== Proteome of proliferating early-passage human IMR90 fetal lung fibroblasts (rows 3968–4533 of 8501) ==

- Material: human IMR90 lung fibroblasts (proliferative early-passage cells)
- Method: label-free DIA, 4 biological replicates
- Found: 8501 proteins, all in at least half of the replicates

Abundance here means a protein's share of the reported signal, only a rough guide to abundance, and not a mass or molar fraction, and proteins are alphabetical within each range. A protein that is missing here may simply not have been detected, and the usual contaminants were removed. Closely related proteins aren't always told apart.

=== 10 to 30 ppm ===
Alpha- and gamma-adaptin-binding protein p34 (AAGAB); Mth938 domain-containing protein (AAMDC); Protein AATF (AATF); ATP-binding cassette sub-family B member 10, mitochondrial (ABCB10); Short/branched chain specific acyl-CoA dehydrogenase, mitochondrial (ACADSB); Beta-centractin (ACTR1B); Aminoacylase-1 (ACY1); AF4/FMR2 family member 4 (AFF4); Angiogenic factor with G patch and FHA domains 1 (AGGF1); Glycogen debranching enzyme (AGL); Adenosylhomocysteinase 3 (AHCYL2); Ferroptosis suppressor protein 1 (AIFM2); Delta-aminolevulinic acid dehydratase (ALAD); GDP-Man:Man(3)GlcNAc(2)-PP-Dol alpha-1,2-mannosyltransferase (ALG11); Dolichyl pyrophosphate Man9GlcNAc2 alpha-1,3-glucosyltransferase (ALG6); Anaphase-promoting complex subunit 4 (ANAPC4).
Annexin A3 (ANXA3); AP-1 complex subunit gamma-like 2 (AP1G2); Amyloid-beta A4 precursor protein-binding family A member 1 (APBA1); Amyloid beta precursor like protein 2 (APLP2); Arf-GAP with Rho-GAP domain, ANK repeat and PH domain-containing protein 3 (ARAP3); Arfaptin-2 (ARFIP2); Rho guanine nucleotide exchange factor 11 (ARHGEF11); Rho guanine nucleotide exchange factor 12 (ARHGEF12); Rho guanine nucleotide exchange factor 40 (ARHGEF40); AT-rich interactive domain-containing protein 4A (ARID4A); ADP-ribosylation factor-like protein 2-binding protein (ARL2BP); ADP-ribosylation factor-like protein 6-interacting protein 4 (ARL6IP4); Armadillo repeat-containing protein 6 (ARMC6); Arpin (ARPIN); Outer mitochondrial transmembrane helix translocase (ATAD1); Ubiquitin-like protein ATG12 (ATG12).
Autophagy-related protein 16-1 (ATG16L1); Cysteine protease ATG4B (ATG4B); ATP synthase peripheral stalk subunit F6, mitochondrial (ATP5PF); All-trans retinoic acid-induced differentiation factor (ATRAID); Galactosylgalactosylxylosylprotein 3-beta-glucuronosyltransferase 3 (B3GAT3); Beta-1,4-galactosyltransferase 7 (B4GALT7); BAR/IMD domain-containing adapter protein 2 (BAIAP2); Pre-mRNA-splicing factor SPF27 (BCAS2); BET1 homolog (BET1); Bridge-like lipid transfer protein family member 3B (BLTP3B); Vesicle transport protein SEC20 (BNIP1); Bisphosphoglycerate mutase (BPGM); Serine hydrolase BPHL (BPHL); Bromodomain-containing protein 1 (BRD1); Bromodomain-containing protein 2 (BRD2); BRI3-binding protein (BRI3BP).
Seipin (BSCL2); Butyrophilin subfamily 2 member A1 (BTN2A1); Ashwin (C2orf49); Calcium-binding and coiled-coil domain-containing protein 2 (CALCOCO2); Calcium/calmodulin-dependent protein kinase type 1 (CAMK1); Calmodulin-regulated spectrin-associated protein 2 (CAMSAP2); Soluble calcium-activated nucleotidase 1 (CANT1); Calpain-5 (CAPN5); Caspase recruitment domain-containing protein 19 (CARD19); Peripheral plasma membrane protein CASK (CASK); Caspase-4 (CASP4); Caspase-8 (CASP8); Collagen and calcium-binding EGF domain-containing protein 1 (CCBE1); Coiled-coil domain-containing protein 127 (CCDC127); Mitochondrial potassium channel (CCDC51); Coiled-coil domain-containing protein 9 (CCDC9).
Coiled-coil domain-containing protein 9B (CCDC9B); G2/mitotic-specific cyclin-B1 (CCNB1); Cyclin-K (CCNK); CD320 antigen (CD320); Cell division cycle protein 20 homolog (CDC20); Cdc42 effector protein 4 (CDC42EP4); Cell division control protein 45 homolog (CDC45); Cyclin-dependent kinase 12 (CDK12); Cyclin-dependent kinase 17 (CDK17); Major centromere autoantigen B (CENPB); Centromere protein M (CENPM); Centromere protein T (CENPT); Centrosomal protein of 97 kDa (CEP97); Ceramide synthase 6 (CERS6); CGG triplet repeat-binding protein 1 (CGGBP1); Chromatin assembly factor 1 subunit B (CHAF1B).
Chromodomain-helicase-DNA-binding protein 1-like (CHD1L); Rab proteins geranylgeranyltransferase component A 1 (CHM); N-chimaerin (CHN1); Chromatin accessibility complex protein 1 (CHRAC1); Inhibitor of nuclear factor kappa-B kinase subunit alpha (CHUK); CDGSH iron-sulfur domain-containing protein 1 (CISD1); Citron Rho-interacting kinase (CIT); Cyclin-dependent kinases regulatory subunit 2 (CKS2); Claudin-4 (CLDN4); Calmegin (CLGN); Clusterin (CLU); CCR4-NOT transcription complex subunit 10 (CNOT10); CCR4-NOT transcription complex subunit 2 (CNOT2); CCR4-NOT transcription complex subunit 7 (CNOT7); Bifunctional coenzyme A synthase (COASY); Conserved oligomeric Golgi complex subunit 1 (COG1).
Conserved oligomeric Golgi complex subunit 7 (COG7); Coilin (COIL); Collagen alpha-1(IV) chain (COL4A1); Collagen alpha-2(V) chain (COL5A2); COMM domain-containing protein 3 (COMMD3); COMM domain-containing protein 7 (COMMD7); COMM domain-containing protein 8 (COMMD8); COMM domain-containing protein 9 (COMMD9); Coronin-1A (CORO1A); Coronin-7 (CORO7); Cytochrome c oxidase subunit 6B1 (COX6B1); Carnitine O-palmitoyltransferase 2, mitochondrial (CPT2); Dihydropyrimidinase-related protein 1 (CRMP1); CREB-regulated transcription coactivator 1 (CRTC1); Casein kinase I isoform gamma-1 (CSNK1G1); Alpha-catulin (CTNNAL1).
Cullin-7 (CUL7); CWF19-like protein 1 (CWF19L1); Cytochrome b-245 chaperone 1 (CYBC1); Disabled homolog 2-interacting protein (DAB2IP); Death-associated protein 1 (DAP); Death-associated protein kinase 3 (DAPK3); DDB1- and CUL4-associated factor 8 (DCAF8); DCN1-like protein 5 (DCUN1D5); DENN domain-containing protein 3 (DENND3); Deoxyribose-phosphate aldolase (DERA); Protein diaphanous homolog 3 (DIAPH3); Dynein axonemal assembly factor 10 (DNAAF10); Dynein axonemal assembly factor 5 (DNAAF5); DnaJ homolog subfamily B member 14 (DNAJB14); DnaJ homolog subfamily C member 16 (DNAJC16); DnaJ homolog subfamily C member 17 (DNAJC17).
DNL-type zinc finger protein (DNLZ); Deoxynucleotidyltransferase terminal-interacting protein 2 (DNTTIP2); Dedicator of cytokinesis protein 11 (DOCK11); Diphthine methyl ester synthase (DPH5); Dipeptidyl peptidase 2 (DPP7); Dual specificity protein phosphatase 12 (DUSP12); Segment polarity protein dishevelled homolog DVL-2 (DVL2); Protein ecdysoneless homolog (ECD); ER degradation-enhancing alpha-mannosidase-like protein 3 (EDEM3); EH domain-binding protein 1 (EHBP1); Peroxisomal bifunctional enzyme (EHHADH); Eukaryotic translation initiation factor 2D (EIF2D); ELMO domain-containing protein 2 (ELMOD2); Very long chain fatty acid elongase 5 (ELOVL5); Elongator complex protein 2 (ELP2); Elongator complex protein 3 (ELP3).
ER membrane protein complex subunit 10 (EMC10); Echinoderm microtubule-associated protein-like 2 (EML2); Endonuclease G, mitochondrial (ENDOG); Alpha-endosulfine (ENSA); Ephrin type-A receptor 4 (EPHA4); EPM2A-interacting protein 1 (EPM2AIP1); Epidermal growth factor receptor kinase substrate 8-like protein 2 (EPS8L2); Endoplasmic reticulum aminopeptidase 2 (ERAP2); Receptor tyrosine-protein kinase erbB-2 (ERBB2); General transcription and DNA repair factor IIH helicase subunit XPD (ERCC2); Ergosterol biosynthetic protein 28 homolog (ERG28); 3'-5' exoribonuclease 1 (ERI1); Endoplasmic reticulum metallopeptidase 1 (ERMP1); Nuclease EXOG, mitochondrial (EXOG); Proteinase-activated receptor 1 (F2R); Glycosaminoglycan xylosylkinase (FAM20B).
Protein FAM234A (FAM234A); Fibulin-1 (FBLN1); Fibrillin-1 (FBN1); F-box/LRR-repeat protein 18 (FBXL18); F-box only protein 7 (FBXO7); F-box/WD repeat-containing protein 8 (FBXW8); IgG receptor FcRn large subunit p51 (FCGRT); Polyphosphoinositide phosphatase (FIG4); Pre-mRNA 3'-end-processing factor FIP1 (FIP1L1); Acyl-coenzyme A diphosphatase FITM2 (FITM2); Peptidyl-prolyl cis-trans isomerase FKBP5 (FKBP5); Folliculin (FLCN); Formin-like protein 2 (FMNL2); Forkhead box protein D1 (FOXD1); Protein furry homolog-like (FRYL); tRNA (cytidine(32)/guanosine(34)-2'-O)-methyltransferase (FTSJ1).
FUN14 domain-containing protein 2 (FUNDC2); UAP56-interacting factor (FYTTD1); Frizzled-6 (FZD6); GA-binding protein alpha chain (GABPA); Polypeptide N-acetylgalactosaminyltransferase 10 (GALNT10); Transcriptional repressor p66-beta (GATAD2B); GRIP and coiled-coil domain-containing protein 2 (GCC2); Glutaryl-CoA dehydrogenase, mitochondrial (GCDH); Gap junction gamma-1 protein (GJC1); Glomulin (GLMN); Glycosylated lysosomal membrane protein (GLMP); Ganglioside GM2 activator (GM2A); Guanine nucleotide-binding protein-like 3-like protein (GNL3L); Golgin subfamily A member 5 (GOLGA5); Golgin subfamily A member 7 (GOLGA7); Golgi reassembly-stacking protein 1 (GORASP1).
Gephyrin (GPHN); GPN-loop GTPase 1 (GPN1); Gasdermin-D (GSDMD); General transcription factor IIE subunit 1 (GTF2E1); General transcription factor 3C polypeptide 3 (GTF3C3); General transcription factor 3C polypeptide 5 (GTF3C5); Beta-glucuronidase (GUSB); Intracellular hyaluronan-binding protein 4 (HABP4); Very-long-chain (3R)-3-hydroxyacyl-CoA dehydratase 1 (HACD1); Hyaluronan synthase 2 (HAS2); Holocytochrome c-type synthase (HCCS); Haloacid dehalogenase-like hydrolase domain-containing protein 2 (HDHD2); Lymphoid-specific helicase (HELLS); Probable E3 ubiquitin-protein ligase HERC1 (HERC1); High mobility group nucleosome-binding domain-containing protein 4 (HMGN4); Histone PARylation factor 1 (HPF1).
GTPase HRas (HRAS); Serine protease HTRA2, mitochondrial (HTRA2); Huntingtin (HTT); Huntingtin-interacting protein K (HYPK); Isocitrate dehydrogenase [NAD] subunit gamma, mitochondrial (IDH3G); Inhibitor of nuclear factor kappa-B kinase subunit beta (IKBKB); NF-kappa-B essential modulator (IKBKG); Alpha-internexin (INA); Inositol polyphosphate 5-phosphatase K (INPP5K); Integrator complex subunit 10 (INTS10); Integrator complex subunit 11 (INTS11); Integrator complex subunit 7 (INTS7); Interleukin-1 receptor-associated kinase 4 (IRAK4); Iron-responsive element-binding protein 2 (IREB2); Interferon regulatory factor 2-binding protein 1 (IRF2BP1); Iron-sulfur cluster assembly enzyme ISCU (ISCU).
T-cell immunomodulatory protein (ITFG1); Inositol 1,4,5-trisphosphate-gated calcium channel ITPR3 (ITPR3); Protein ITPRID2 (ITPRID2); Inositol 1,4,5-trisphosphate receptor-interacting protein (ITPRIP); Intersectin-2 (ITSN2); Transcription factor Jun (JUN); Transcription factor JunD (JUND); E3 ubiquitin-protein ligase KCMF1 (KCMF1); Calcium-activated potassium channel subunit alpha-1 (KCNMA1); BTB/POZ domain-containing protein KCTD3 (KCTD3); Lysine-specific demethylase 5C (KDM5C); Kelch-like ECH-associated protein 1 (KEAP1); KH domain-containing, RNA-binding, signal transduction-associated protein 3 (KHDRBS3); Kinesin-like protein KIF15 (KIF15); Kinesin-like protein KIF1B (KIF1B); Kinesin-like protein KIF3B (KIF3B).
Kinesin-like protein KIFC1 (KIFC1); Kin of IRRE-like protein 1 (KIRREL1); KRR1 small subunit processome component homolog (KRR1); Endoribonuclease LACTB2 (LACTB2); La-related protein 6 (LARP6); Layilin (LAYN); Lipid droplet-associated hydrolase (LDAH); LHFPL tetraspan subfamily member 6 protein (LHFPL6); Protein lin-7 homolog C (LIN7C); Leucine-rich repeat and calponin homology domain-containing protein 2 (LRCH2); Leucine-rich repeat and calponin homology domain-containing protein 4 (LRCH4); Low-density lipoprotein receptor-related protein 8 (LRP8); Leucine-rich repeat-containing protein 57 (LRRC57); Mitotic spindle assembly checkpoint protein MAD1 (MAD1L1); MAD2L1-binding protein (MAD2L1BP); Protein MAK16 homolog (MAK16).
Mucosa-associated lymphoid tissue lymphoma translocation protein 1 (MALT1); Mannosyl-oligosaccharide 1,2-alpha-mannosidase IA (MAN1A1); Mitogen-activated protein kinase kinase kinase 2 (MAP3K2); Mitogen-activated protein kinase kinase kinase kinase 2 (MAP4K2); Mitogen-activated protein kinase kinase kinase kinase 3 (MAP4K3); Protein max (MAX); Membrane-bound glycerophospholipid O-acyltransferase 2 (MBOAT2); Methylcrotonoyl-CoA carboxylase subunit alpha, mitochondrial (MCCC1); Mitochondrial calcium uniporter regulator 1 (MCUR1); Mediator of RNA polymerase II transcription subunit 1 (MED1); Mediator of RNA polymerase II transcription subunit 20 (MED20); Mediator of RNA polymerase II transcription subunit 24 (MED24); tRNA (guanine-N(7)-)-methyltransferase (METTL1); N(6)-adenosine-methyltransferase non-catalytic subunit METTL14 (METTL14); Molybdate-anion transporter (MFSD5); Transport and Golgi organization protein 1 homolog (MIA3).
Alternative protein MKKS (MKKS); Myeloid leukemia factor 2 (MLF2); DNA mismatch repair protein Mlh1 (MLH1); Malonyl-CoA decarboxylase, mitochondrial (MLYCD); Neprilysin (MME); ER membrane protein complex subunit 5 (MMGT1); MOB kinase activator 3A (MOB3A); Molybdopterin synthase catalytic subunit (MOCS2); MORC family CW-type zinc finger protein 3 (MORC3); Motile sperm domain-containing protein 2 (MOSPD2); M-phase phosphoprotein 6 (MPHOSPH6); rRNA methyltransferase 3, mitochondrial (MRM3); Large ribosomal subunit protein uL30m (MRPL30); Large ribosomal subunit protein mL54 (MRPL54); Large ribosomal subunit protein mL55 (MRPL55); Small ribosomal subunit protein uS11m (MRPS11).
Small ribosomal subunit protein uS14m (MRPS14); Small ribosomal subunit protein mS25 (MRPS25); Small ribosomal subunit protein mS31 (MRPS31); Protein misato homolog 1 (MSTO1); Myotubularin (MTM1); Phosphatidylinositol-3-phosphate phosphatase MTMR1 (MTMR1); Phosphatidylinositol-3,5-bisphosphate 3-phosphatase MTMR2 (MTMR2); Myotubularin-related protein 9 (MTMR9); Serine/threonine-protein kinase mTOR (MTOR); Metaxin-3 (MTX3); Unconventional myosin-X (MYO10); N-alpha-acetyltransferase 30 (NAA30); Alpha-N-acetylgalactosaminidase (NAGA); Nicotinate phosphoribosyltransferase (NAPRT); Asparaginyl-tRNA synthetase (NARS2); Probable N-acetyltransferase 14 (NAT14).
Neurobeachin like 1 (NBEAL1); Nibrin (NBN); Next to BRCA1 gene 1 protein (NBR1); Nuclear cap-binding protein subunit 3 (NCBP3); SH2/SH3 adapter protein NCK1 (NCK1); Nucleoporin NDC1 (NDC1); NEDD4 family-interacting protein 2 (NDFIP2); NADH dehydrogenase [ubiquinone] 1 alpha subcomplex subunit 7 (NDUFA7); NADH dehydrogenase [ubiquinone] 1 beta subcomplex subunit 8, mitochondrial (NDUFB8); Neuronal growth regulator 1 (NEGR1); Serine/threonine-protein kinase Nek1 (NEK1); Negative elongation factor A (NELFA); Negative elongation factor B (NELFB); Neurofibromin (NF1); Nuclear factor of activated T-cells 5 (NFAT5); Nuclear factor interleukin-3-regulated protein (NFIL3).
Nuclear factor NF-kappa-B p105 subunit (NFKB1); Nuclear factor NF-kappa-B p100 subunit (NFKB2); Nuclear transcription factor Y subunit gamma (NFYC); Neuroguidin (NGDN); Nischarin (NISCH); NF-kappa-B inhibitor-interacting Ras-like protein 1 (NKIRAS1); NF-kappa-B-repressing factor (NKRF); Notchless protein homolog 1 (NLE1); NACHT, LRR and PYD domains-containing protein 1 (NLRP1); Nucleolar protein 9 (NOP9); NPC intracellular cholesterol transporter 1 (NPC1); NAD(P)H dehydrogenase [quinone] 1 (NQO1); Ribosyldihydronicotinamide dehydrogenase [quinone] (NQO2); COUP transcription factor 2 (NR2F2); Kinetochore-associated protein NSL1 homolog (NSL1); 5'(3')-deoxyribonucleotidase, cytosolic type (NT5C).
Cytosolic 5'-nucleotidase 3A (NT5C3A); Chromosome 1 open reading frame 57, isoform CRA_a (NTPCR); Tudor-interacting repair regulator protein (NUDT16L1); Bis(5'-nucleosyl)-tetraphosphatase [asymmetrical] (NUDT2); Kinetochore protein Nuf2 (NUF2); Protein odr-4 homolog (ODR4); ORMDL sphingolipid biosynthesis regulator 3 (ORMDL3); Oxysterol-binding protein-related protein 1 (OSBPL1A); Oxysterol-binding protein-related protein 5 (OSBPL5); Deubiquitinase OTUD6B (OTUD6B); Ubiquitin thioesterase otulin (OTULIN); Serine/threonine-protein kinase PAK 1 (PAK1); Protein PALS1 (PALS1); Polycomb group RING finger protein 2 (PCGF2); PCNA-associated factor (PCLAF); Pericentrin (PCNT).
3-phosphoinositide-dependent protein kinase 1 (PDPK1); Peroxisomal ATPase PEX1 (PEX1); Prefoldin subunit 5 (PFDN5); Phosphorylase b kinase regulatory subunit beta (PHKB); Phosphatidylinositol 4-kinase beta (PI4KB); Phosphatidylinositol 3-kinase catalytic subunit type 3 (PIK3C3); 1-phosphatidylinositol 3-phosphate 5-kinase (PIKFYVE); Phosphatidylinositol 5-phosphate 4-kinase type-2 alpha (PIP4K2A); Type 2 phosphatidylinositol 4,5-bisphosphate 4-phosphatase (PIP4P2); Polycystin-2 (PKD2); Phospholipase D2 (PLD2); Pleckstrin homology domain-containing family A member 2 (PLEKHA2); Pleckstrin homology domain-containing family F member 2 (PLEKHF2); Plexin-A1 (PLXNA1); Plexin-B1 (PLXNB1); Plexin-D1 (PLXND1).
Patatin-like phospholipase domain-containing protein 4 (PNPLA4); DNA polymerase alpha subunit B (POLA2); DNA polymerase epsilon subunit 3 (POLE3); DNA-directed RNA polymerase III subunit RPC3 (POLR3C); Periphilin-1 (PPHLN1); Inositol hexakisphosphate and diphosphoinositol-pentakisphosphate kinase (PPIP5K2); Protein phosphatase 1 regulatory subunit 21 (PPP1R21); Neurabin-2 (PPP1R9B); Serine/threonine-protein phosphatase 2B catalytic subunit beta isoform (PPP3CB); Serine/threonine-protein phosphatase 6 regulatory subunit 2 (PPP6R2); Protein regulator of cytokinesis 1 (PRC1); 5'-AMP-activated protein kinase subunit beta-1 (PRKAB1); Protein kinase C delta type (PRKCD); Pre-mRNA-processing factor 39 (PRPF39); PSME3-interacting protein (PSME3IP1); Polypyrimidine tract-binding protein 3 (PTBP3).
Prostaglandin reductase 3 (PTGR3); Focal adhesion kinase 1 (PTK2); 6-pyruvoyl tetrahydrobiopterin synthase (PTS); Pseudouridine-5'-phosphatase (PUDP); Pumilio homolog 2 (PUM2); PWWP domain-containing protein 2A (PWWP2A); PX domain-containing protein kinase-like protein (PXK); Apoptosis-associated speck-like protein containing a CARD (PYCARD); Pyrroline-5-carboxylate reductase 3 (PYCR3); Partner of Y14 and mago (PYM1); Glutaminyl-peptide cyclotransferase-like protein (QPCTL); Queuine tRNA-ribosyltransferase catalytic subunit 1 (QTRT1); Ras-related protein Rab-27A (RAB27A); Rab GTPase-activating protein 1-like (RABGAP1L); Rac family small GTPase 3 (RAC3); RalA-binding protein 1 (RALBP1).
Ras-associated and pleckstrin homology domains-containing protein 1 (RAPH1); Ras GTPase-activating protein 3 (RASA3); Retinoblastoma-binding protein 5 (RBBP5); RNA-binding protein 12B (RBM12B); Putative RNA-binding protein 15B (RBM15B); RNA-binding protein 24 (RBM24); RNA-binding protein 41 (RBM41); RNA-binding protein 5 (RBM5); Retinol dehydrogenase 14 (RDH14); RELT-like protein 1 (RELL1); Reelin (RELN); Reticulophagy regulator 2 (RETREG2); Replication factor C subunit 1 (RFC1); Serine/threonine-protein kinase RIO1 (RIOK1); Ribosomal oxygenase 2 (RIOX2); E3 ubiquitin-protein ligase RNF14 (RNF14).
E3 ubiquitin-protein ligase RNF181 (RNF181); RING finger protein 214 (RNF214); E3 ubiquitin-protein ligase RNF31 (RNF31); Reactive oxygen species modulator 1 (ROMO1); Putative RNA polymerase II subunit B1 CTD phosphatase RPAP2 (RPAP2); Ribonuclease P protein subunit p25-like protein (RPP25L); Ribonuclease P protein subunit p38 (RPP38); Ribosomal RNA-processing protein 8 (RRP8); Replication termination factor 2 (RTF2); Runt-related transcription factor 1 (RUNX1); Sterile alpha motif domain-containing protein 9 (SAMD9); Myotubularin-related protein 5 (SBF1); Protein SCAF11 (SCAF11); SEC14-like protein 2 (SEC14L2); Selenoprotein F (SELENOF); Sentrin-specific protease 3 (SENP3).
SH2 domain-containing protein 4A (SH2D4A); Signal-induced proliferation-associated 1-like protein 1 (SIPA1L1); Signal-induced proliferation-associated 1-like protein 3 (SIPA1L3); Tyrosine-protein phosphatase non-receptor type substrate 1 (SIRPA); NAD-dependent protein deacetylase sirtuin-2 (SIRT2); Solute carrier family 12 member 2 (SLC12A2); Solute carrier family 12 member 6 (SLC12A6); Monocarboxylate transporter 8 (SLC16A2); Monocarboxylate transporter 2 (SLC16A7); Mitochondrial thiamine pyrophosphate carrier (SLC25A19); Mitochondrial carnitine/acylcarnitine carrier protein (SLC25A20); Solute carrier family 25 member 32 (SLC25A32); Proton-coupled zinc antiporter SLC30A5 (SLC30A5); Acetyl-coenzyme A transporter 1 (SLC33A1); Solute carrier family 35 member B1 (SLC35B1); Electrogenic sodium bicarbonate cotransporter 1 (SLC4A4).
Solute carrier family 52, riboflavin transporter, member 2 (SLC52A2); Sodium/hydrogen exchanger 1 (SLC9A1); Sodium/hydrogen exchanger 7 (SLC9A7); Slit homolog 2 protein (SLIT2); Pre-mRNA-splicing factor SLU7 (SLU7); Ribosome biogenesis protein SLX9 homolog (SLX9); SWI/SNF-related matrix-associated actin-dependent regulator of chromatin subfamily A containing DEAD/H box 1 (SMARCAD1); SWI/SNF-related matrix-associated actin-dependent regulator of chromatin subfamily D member 2 (SMARCD2); Structural maintenance of chromosomes protein 1B (SMC1B); Structural maintenance of chromosomes protein 6 (SMC6); Nonsense-mediated mRNA decay factor SMG7 (SMG7); Histone-lysine N-methyltransferase SMYD3 (SMYD3); Protein-lysine N-trimethyltransferase SMYD5 (SMYD5); SNARE-associated protein Snapin (SNAPIN); Sperm-associated antigen 7 (SPAG7); Spermatogenesis-associated serine-rich protein 2 (SPATS2).
Cytospin-B (SPECC1); 28S rRNA (uridine-N(3))-methyltransferase (SPOUT1); Sulfiredoxin-1 (SRXN1); RNA polymerase II subunit A C-terminal domain phosphatase SSU72 (SSU72); StAR-related lipid transfer protein 7, mitochondrial (STARD7); Signal transducer and activator of transcription 5B (STAT5B); Striatin-interacting protein 1 (STRIP1); Suppressor of fused homolog (SUFU); Polycomb protein SUZ12 (SUZ12); Syncoilin (SYNC); Nesprin-2 (SYNE2); Synaptogyrin-1 (SYNGR1); Synaptotagmin-like protein 2 (SYTL2); Transforming acidic coiled-coil-containing protein 1 (TACC1); Transforming acidic coiled-coil-containing protein 3 (TACC3); Transcription initiation factor TFIID subunit 6 (TAF6).
Antigen peptide transporter 1 (TAP1); TBC1 domain family member 24 (TBC1D24); TBC1 domain family member 9B (TBC1D9B); TATA-box-binding protein (TBP); Telomere length regulation protein TEL2 homolog (TELO2); Telomerase protein component 1 (TEP1); Testis-expressed protein 264 (TEX264); Trimethylguanosine synthase (TGS1); THO complex subunit 5 (THOC5); THO complex subunit 6 (THOC6); Thiamine-triphosphatase (THTPA); Mitochondrial import inner membrane translocase subunit Tim13 (TIMM13); Mitochondrial import inner membrane translocase subunit Tim17-A (TIMM17A); Mitochondrial import inner membrane translocase subunit Tim21 (TIMM21); Mitochondrial import inner membrane translocase subunit Tim29 (TIMM29); Metalloproteinase inhibitor 3 (TIMP3).
Triokinase/FMN cyclase (TKFC); Transmembrane 7 superfamily member 3 (TM7SF3); Translation machinery-associated protein 16 (TMA16); Transmembrane protein 101 (TMEM101); Transmembrane protein 131 (TMEM131); Transmembrane protein 192 (TMEM192); Trimeric intracellular cation channel type B (TMEM38B); Transmembrane protein 65 (TMEM65); Proton-transporting V-type ATPase complex assembly regulator TMEM9 (TMEM9); Target of Myb1 membrane trafficking protein (TOM1); Mitochondrial import receptor subunit TOM5 homolog (TOMM5); EKC/KEOPS complex subunit TPRKB (TPRKB); Trafficking protein particle complex subunit 1 (TRAPPC1); Trafficking protein particle complex subunit 11 (TRAPPC11); Trafficking protein particle complex subunit 4 (TRAPPC4); Trafficking protein particle complex subunit 9 (TRAPPC9).
E3 ubiquitin-protein ligase TRIM21 (TRIM21); E3 ubiquitin-protein ligase TRIM22 (TRIM22); E3 ubiquitin-protein ligase TRIM33 (TRIM33); Tripartite motif-containing protein 5 (TRIM5); TSC22 domain family protein 2 (TSC22D2); Tetraspanin-6 (TSPAN6); Testis-specific Y-encoded-like protein 1 (TSPYL1); Tetratricopeptide repeat protein 17 (TTC17); Gamma-tubulin complex component 3 (TUBGCP3); Twisted gastrulation protein homolog 1 (TWSG1); Ubiquitin-conjugating enzyme E2 Q1 (UBE2Q1); Ubiquitin-like protein 3 (UBL3); E3 ubiquitin-protein ligase UBR5 (UBR5); Putative E3 ubiquitin-protein ligase UBR7 (UBR7); UBX domain-containing protein 6 (UBXN6); UBX domain-containing protein 7 (UBXN7).
E3 ubiquitin-protein ligase UHRF2 (UHRF2); Uracil-DNA glycosylase (UNG); Ubiquinol-cytochrome c reductase complex assembly factor 1 (UQCC1); Vesicle transport protein USE1 (USE1); Ubiquitin carboxyl-terminal hydrolase 25 (USP25); Something about silencing protein 10 (UTP3); UDP-glucuronic acid decarboxylase 1 (UXS1); Valine--tRNA ligase, mitochondrial (VARS2); Guanine nucleotide exchange factor VAV2 (VAV2); Vezatin (VEZT); Protein virilizer homolog (VIRMA); Vacuolar ATPase assembly integral membrane protein VMA21 (VMA21); Vacuole membrane protein 1 (VMP1); Vam6/Vps39-like protein (VPS39); Vacuolar protein sorting-associated protein 52 homolog (VPS52); Vesicle transport through interaction with t-SNAREs homolog 1A (VTI1A).
von Willebrand factor A domain-containing protein 8 (VWA8); Actin nucleation-promoting factor WASL (WASL); WD repeat-containing protein 37 (WDR37); tRNA (guanine-N(7)-)-methyltransferase non-catalytic subunit WDR4 (WDR4); WW domain-containing transcription regulator protein 1 (WWTR1); Exportin-4 (XPO4); DNA repair protein XRCC4 (XRCC4); 3'-5' RNA helicase YTHDC2 (YTHDC2); Zinc finger CCHC domain-containing protein 3 (ZCCHC3); Zinc finger CCHC domain-containing protein 9 (ZCCHC9); Palmitoyltransferase ZDHHC13 (ZDHHC13); Palmitoyltransferase ZDHHC20 (ZDHHC20); Zinc finger E-box-binding homeobox 1 (ZEB1); Zinc finger homeobox protein 4 (ZFHX4); Zinc finger TRAF-type-containing protein 1 (ZFTRAF1); Zinc finger protein 148 (ZNF148).
Zinc finger protein 217 (ZNF217); Zinc finger protein 292 (ZNF292); Zinc finger protein 384 (ZNF384); Zinc finger protein 507 (ZNF507); Zinc finger protein 593 (ZNF593); Zinc finger protein 706 (ZNF706).